Gly-His

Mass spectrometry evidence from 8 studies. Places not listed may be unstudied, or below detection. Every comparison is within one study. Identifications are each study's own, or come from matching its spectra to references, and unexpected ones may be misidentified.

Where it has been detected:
• jejunum lumen (Homo sapiens); 1 study
• feces (Homo sapiens); 1 study
• intestinal lumen (Homo sapiens); 1 study
• stool (Homo sapiens); 1 study
• A549 cells (Homo sapiens); 1 study
• A549 cells (Homo sapiens with Rickettsia parkeri); 1 study
• cecal contents (Mus musculus); 1 study
• cecal contents (Mus musculus with Eggerthella lenta); 1 study
• large intestine contents (Mus musculus); 1 study
• large intestine contents (Mus musculus with Eggerthella lenta); 1 study
• small intestine contents (Mus musculus); 1 study
• small intestine contents (Mus musculus with Eggerthella lenta); 1 study
• feces (Mus musculus); 1 study
• hippocampus (Rattus norvegicus); 1 study
• urine (Rattus norvegicus); 1 study

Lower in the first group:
• overnight urine of adult Sprague-Dawley rats; high-salt diet (4.0% NaCl) for 14 days vs low-salt diet (0.4% NaCl): 4.6x (n=5)